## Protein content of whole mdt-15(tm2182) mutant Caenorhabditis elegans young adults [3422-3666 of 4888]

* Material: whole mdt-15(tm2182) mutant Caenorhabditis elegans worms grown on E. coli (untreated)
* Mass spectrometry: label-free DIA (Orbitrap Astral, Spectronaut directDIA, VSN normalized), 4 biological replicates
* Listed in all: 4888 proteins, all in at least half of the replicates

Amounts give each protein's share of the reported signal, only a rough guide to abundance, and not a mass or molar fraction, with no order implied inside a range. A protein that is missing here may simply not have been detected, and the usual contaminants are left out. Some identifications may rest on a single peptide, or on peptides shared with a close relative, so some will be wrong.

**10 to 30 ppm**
Probable glycerol-3-phosphate acyltransferase, mitochondrial (acl-6); Acyl-coenzyme A oxidase acox-1.4 (acox-1.4); Aurora kinase (air-1); dolichyl-phosphate beta-glucosyltransferase (algn-5); 4-trimethylaminobutyraldehyde dehydrogenase (alh-11); Actin-related protein 10 (arp-11); RNA-binding protein asd-2 (asd-2); TUG ubiquitin-like domain-containing protein (asps-1); Autophagy-related protein 5 (atg-5); alpha-glucosidase (atgp-1); Glycosyl hydrolase family 13 catalytic domain-containing protein (atgp-2); GPN-loop GTPase 2 (B0207.6); BRO1 domain-containing protein BROX homolog (B0507.2); Carbonic anhydrase (bca-2); Protein BUD31 homolog (bud-31); SCP domain-containing protein (C04C11.1); Uncharacterized protein (C08F8.9); Probable peptidyl-tRNA hydrolase 2 (C24G6.8); Uncharacterized protein C26F1.3 (C26F1.3); asparaginase (C27A7.5); Phosphate carrier protein, mitochondrial (C33F10.12).
Domain of unknown function DB domain-containing protein (C42D4.3); Major facilitator superfamily (MFS) profile domain-containing protein (C46C2.2); Telo_bind domain-containing protein (C49A9.2); Alpha-amylase (C50B6.7); Methyltransf_11 domain-containing protein (C51E3.9); Splicing factor Cactin (cacn-1); Cation transporting ATPase (catp-1); C3H1-type domain-containing protein (ccch-3); CaDmium Responsive (cdr-1); DUF19 domain-containing protein (CELE_D1086.12); DUF19 domain-containing protein (CELE_D1086.6); Fanconi anemia group I protein (CELE_D2030.3); BTB domain-containing protein (CELE_D2045.8); Uncharacterized protein (CELE_F08F8.9); Lebercilin domain-containing protein (CELE_F18H3.4); Ribonuclease H2 subunit B wHTH domain-containing protein (CELE_F21D5.6); Major sperm protein (CELE_F21H7.5); DNA-directed RNA polymerase III subunit RPC4 (CELE_F26E4.4); CUB-like domain-containing protein (CELE_F35E12.10); Pyridine nucleotide-disulfide oxidoreductase domain-containing protein 2 (CELE_F37C4.6); NADP-dependent oxidoreductase domain-containing protein (CELE_F53F1.3).
CRAL-TRIO domain-containing protein (CELE_F55D12.2); RNA polymerase II-associated protein 1 N-terminal domain-containing protein (CELE_F56B3.4); Delta(3,5)-Delta(2,4)-dienoyl-CoA isomerase, mitochondrial (CELE_F58A6.1); Integrase zinc-binding domain-containing protein (CELE_K04G7.1); VWFA domain-containing protein (CELE_K06A9.1); Nulp1-pending protein (CELE_K07A12.1); DNA polymerase delta subunit 3 (CELE_R04F11.3); Uncharacterized protein (CELE_R07E5.7); DeHydrogenases, Short chain (CELE_R119.3); Shugoshin_C domain-containing protein (CELE_R11H6.4); Sas10 C-terminal domain-containing protein (CELE_T01B7.5); F-box associated domain-containing protein (CELE_T05F1.2); Lipid scramblase CLPTM1L (CELE_T13H5.8); VWFA domain-containing protein (CELE_T19D12.1); Uncharacterized protein (CELE_T20B5.2); Hepatocellular carcinoma-associated antigen 59 (CELE_T23G11.4); WH2 domain-containing protein (CELE_T24B8.4); Mammalian cell Death Associated Protein related (CELE_T28F4.5); ShKT domain-containing protein (CELE_T28H10.2); tRNA (adenine(58)-N(1))-methyltransferase catalytic subunit TRMT61A (CELE_W02A11.1); Purple acid phosphatase (CELE_Y105C5B.15).
Fungal lipase-like domain-containing protein (CELE_Y49E10.18); Protein disulfide-isomerase (CELE_Y49E10.4); L51_S25_CI-B8 domain-containing protein (CELE_Y54G11A.17); Uncharacterized protein (CELE_Y57E12AL.6); ArgoN domain-containing protein (CELE_Y66D12A.19); Uncharacterized protein (CELE_Y66D12A.6); Calponin-homology (CH) domain-containing protein (CELE_Y73B3B.1); C2H2-type domain-containing protein (CELE_Y79H2A.3); Acyl-coenzyme A thioesterase 8 (CELE_Y87G2A.2); Large ribosomal subunit protein mL52 (CELE_Y95D11A.1); Protein F37C4.5 (CELE_ZK1055.6); Phage tail protein (CELE_ZK1127.13); Apple domain-containing protein (CELE_ZK154.1); DNA/RNA-binding protein Alba-like domain-containing protein (CELE_ZK632.14); NADH:flavin oxidoreductase/NADH oxidase N-terminal domain-containing protein (CELE_ZK742.4); Neuropeptide-Like Protein (CELE_ZK813.2); CUB-like domain-containing protein (CELE_ZK896.5); S1 motif domain-containing protein (CELE_ZK973.1); SS18 N-terminal domain-containing protein (CELE_ZK973.9); Choline/EthanolaminePhosphoTransferase (cept-2); Ceramide kinase 1 (cerk-1).
Carboxylesterase type B domain-containing protein (cest-4); Carboxylesterase type B domain-containing protein (cest-5.2); Charged multivesicular body protein 7 (chmp-7); E3 ubiquitin-protein ligase CHIP (chn-1); Cysteine and histidine-rich domain-containing protein 1 (chp-1); Cytochrome Oxidase Assembly subunits (coa-1); Copine family protein 1 (cpna-1); Cathepsin B-like cysteine proteinase 4 (cpr-4); Probable cleavage and polyadenylation specificity factor subunit 2 (cpsf-2); RNA polymerase-associated protein CTR9 (ctr-9); Serine carboxypeptidase ctsa-3.1 (ctsa-3.1); Cullin-3 (cul-3); RRM domain-containing protein (cus-2); CYtochrome P450 family (cyp-34a9); m7GpppN-mRNA hydrolase dcap-2 (dcap-2); Dynein Heavy Chain (dhc-3); Deoxyhypusine synthase (dhps-1); Hydroxysteroid dehydrogenase-like protein 2 (dhs-18); J domain-containing protein (dnj-28); Dipeptidyl peptidase family member 2 (dpf-2); Homeobox protein dve-1 (dve-1).
Uncharacterized protein E02H1.5 (E02H1.5); Egalitarian protein homolog (egal-1); Leucine-rich repeat-containing protein egg-6 (egg-6); Chloride intracellular channel exc-4 (exc-4); Uncharacterized protein F08B12.4 (F08B12.4); Golgi apparatus protein 1 homolog (F14E5.2); Desumoylating isopeptidase 1 homolog (F36D4.5); Brix domain-containing protein F44G4.1 (F44G4.1); Amidase domain-containing protein (faah-2); Acyl-coenzyme A diphosphatase FITM2 (fitm-2); FERM domain-containing protein (frm-4); FERM domain (Protein4.1-ezrin-radixin-moesin) family (frm-5.1); Mitochondrial elongation factor G2 (fusm-2); WD repeat-containing protein fzy-1 (fzy-1); Globin-like protein (glb-1); glutaminase (glna-1); Ground-like domain-containing protein (grl-15); RRM domain-containing protein (grld-1); C2H2-type domain-containing protein (gro-1); Glutathione s-transferase kappa 2 (gstk-2); Histone deacetylase (hda-3).
HECT domain-containing protein (herc-1); Histone H2A/H2B/H3 domain-containing protein (his-39); Histone H3.3-like type 2 (his-74); HORMA domain-containing protein (htp-3); Myosin motor domain-containing protein (hum-8); isoleucine--tRNA ligase (iars-2); Eukaryotic translation initiation factor 4E-4 (ife-4); Probable ubiquitin carboxyl-terminal hydrolase K02C4.3 (K02C4.3); K+/Cl-Cotransporter (kcc-1); Casein kinase I isoform delta (kin-20); Condensin-2 complex subunit kle-2 (kle-2); Kinesin motor domain-containing protein (klp-18); Protein kup-1 (kup-1); Beta-lactamase-related domain-containing protein (lact-3); LEM protein 2 (lem-2); Tat-binding homolog 7 (lex-1); Ras-associating domain-containing protein (lin-33); Dual specificity protein phosphatase lip-1 (lip-1); ING family member lsy-13 (lsy-13); Luc7-like protein 3 (luc-7l3); alpha-1,2-Mannosidase (mans-1).
Uncharacterized protein mdmh-35 (mdmh-35); Mediator of RNA polymerase II transcription subunit 17 (mdt-17); ATP-dependent RNA helicase (mel-46); RRM domain-containing protein (melo-1); Mitochondrial Rho GTPase 1 (miro-1); Methylmalonic aciduria type A homolog, mitochondrial (mmaa-1); Mannosyl-oligosaccharide glucosidase (mogs-1); Mitogen-activated protein kinase mpk-1 (mpk-1); Small ribosomal subunit protein uS3m (mrps-24); NADH dehydrogenase [ubiquinone] flavoprotein 3, mitochondrial (nduv-3); RING finger protein nhl-1 (nhl-1); Nuclear hormone receptor family member nhr-49 (nhr-49); PX domain-containing protein (nish-1); Pseudocleavage protein nop-1 (nop-1); Deoxyribonuclease-2 (nuc-1); protein-disulfide reductase (nxnr-1); Acyl_transf_3 domain-containing protein (oac-59); Oxysterol-binding protein (obr-4); Major sperm protein (osm-10); Purple acid phosphatase (papl-1); Putative pachytene checkpoint protein 2 (pch-2).
Peptidase S28 (pcp-2); Prolyl carboxy peptidase like protein 5 (pcp-5); ethanolamine-phosphate cytidylyltransferase (pcyt-2.2); Protein pelota homolog (pelo-1); ER membrane protein complex subunit 4 (perm-3); Pharyngeal muscle protein 2 (phm-2); Protein kinase C-like 3 (pkc-3); Phosphoinositide phospholipase C (plc-4); SMP-30/Gluconolactonase/LRE-like region domain-containing protein (poml-3); Protection of telomeres homolog 2 (pot-2); Patronin (microtubule-binding protein) homolog (ptrn-1); DNA repair protein RAD51 homolog (rad-51); Small monomeric GTPase (rap-2); RAVE complex protein Rav1 C-terminal domain-containing protein (rbc-1); Rab3 GTPase-activating protein regulatory subunit (rbg-2); RRM domain-containing protein (rbm-28); RRM domain-containing protein (rbm-3.1); Putative ATP-dependent RNA helicase rha-2 (rha-2); Synaptosomal-associated protein (ric-4); RRM domain-containing protein (rnp-8); Kinetochore-associated protein rod-1 (rod-1).
Probable DNA-directed RNA polymerase II subunit RPB11 (rpb-11); Ribosomal protein L37 (rpl-37.1); Probable splicing factor, arginine/serine-rich 6 (rsp-6); PWI domain-containing protein (rsr-1); Sensory neuron membrane protein 2 (scav-3); C-factor (sdz-8); Leucine-rich repeat protein soc-2 (soc-2); Inheritance of peroxisomes protein 1 (spg-20); Acyl carrier protein (spig-15); Spondin-1 (spon-1); Saposin-like protein 11 (spp-11); Serine palmitoyltransferase 3 (sptl-3); DRBM domain-containing protein (stau-1); Stomatin-2 (sto-2); DUF2040 domain-containing protein (suds-3); Protein SUP-1 (sup-1); WD_REPEATS_REGION domain-containing protein (swan-2); SWI/SNF chromatin remodeling complex subunit swsn-7 (swsn-7); Liprin-alpha (syd-2); PH domain-containing protein (syp-5); Putative aminopeptidase-2 (T16G12.1).
CID domain-containing protein (tag-65); Poly [ADP-ribose] polymerase tankyrase (tank-1); Phospholipid-transporting ATPase tat-1 (tat-1); THO complex subunit 2 (thoc-2); Probable mitochondrial import inner membrane translocase subunit tim-17B.1 (timm-17B.1); GOLD domain-containing protein (tmed-3); Alpha,alpha-trehalose-phosphate synthase [UDP-forming] 1 (tps-1); TRansport of membrane to Cell Surface (trcs-2); TPR_REGION domain-containing protein (ttc-37); Transthyretin-like family protein (ttr-32); Transthyretin-like family protein (ttr-36); Transthyretin-like family protein (ttr-42); Transthyretin-like family protein (ttr-50); Ubiquitin carboxyl-terminal hydrolase (ubh-2); Ubiquitin conjugation factor E4 ufd-2 (ufd-2); E3 UFM1-protein ligase 1 homolog (ufl-1); Glucuronosyltransferase (ugt-19); UDP-glucuronosyltransferase (ugt-49); U6 snRNA-specific terminal uridylyltransferase (usip-1); Ubiquitin carboxyl-terminal hydrolase usp-48 (usp-48); Protein VAC14 homolog (vacl-14).
Vacuolar H ATPase (vha-20); Vacuolar protein sorting-associated protein 33A (vps-33.1); Vacuolar protein sorting-associated protein 45 (vps-45); Serine/threonine-protein kinase VRK1 (vrk-1); E3 ubiquitin-protein ligase wwp-1 (wwp-1); DM13 domain-containing protein (XG314); 5'-3' exoribonuclease 1 (xrn-1); Phytanoyl-CoA dioxygenase domain-containing protein 1 homolog (Y105C5B.9); N-acetyltransferase 9-like protein (Y67D2.5); Phosphatidate cytidylyltransferase, mitochondrial (Y71F9B.2); DOMON domain-containing protein Y73F4A.1 (Y73F4A.1); Zwei Ig domain protein zig-7 (zig-7); Protein arginine methyltransferase NDUFAF7 homolog, mitochondrial (ZK1128.1); Matrix metalloproteinase-C (zmp-3).